**SCO5408 AIM24 family protein in Streptomyces coelicolor**

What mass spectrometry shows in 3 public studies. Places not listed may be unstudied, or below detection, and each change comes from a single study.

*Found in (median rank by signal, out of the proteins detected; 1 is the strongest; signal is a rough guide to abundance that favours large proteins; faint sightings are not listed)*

• cultured cells	#820 of 2000 (1 study)

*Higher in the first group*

• 65 h vs 33 h after inoculation (after vs before phosphate depletion), in mycelium of Streptomyces coelicolor M1152 from batch fermentations: 1.7x (n=3)

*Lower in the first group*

• strain 2H1A vs wild type, in Streptomyces coelicolor colonies grown on SFM agar: 1.7x (n=3)
• strain 2H1I vs wild type, in Streptomyces coelicolor colonies grown on SFM agar: 2.1x (n=3)